WBP2 (WW domain binding protein 2) in Canis lupus

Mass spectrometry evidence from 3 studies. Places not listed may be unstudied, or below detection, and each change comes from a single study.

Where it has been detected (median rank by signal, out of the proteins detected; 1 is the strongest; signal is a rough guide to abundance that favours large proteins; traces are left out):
endothelial colony-forming cells: no. 2800 of 7200 (1 study)

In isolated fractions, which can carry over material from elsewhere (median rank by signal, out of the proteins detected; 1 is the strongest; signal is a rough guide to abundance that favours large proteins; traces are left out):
dog uterine stromal cells, extracellular vesicles: no. 390 of 2200 (1 study)

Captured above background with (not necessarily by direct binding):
Pals1-APEX2-EGFP with H2O2 (0 min) vs no-peroxide control [streptavidin pull-downs of APEX2 proximity-labelled proteins from MDCK-II cells]: quantified only in Pals1 0 min (n=3)
Pals1-APEX2-EGFP (0 min) vs NES-APEX2 control [streptavidin pull-downs of APEX2 proximity-labelled proteins from MDCK-II cells]: 2× (n=4)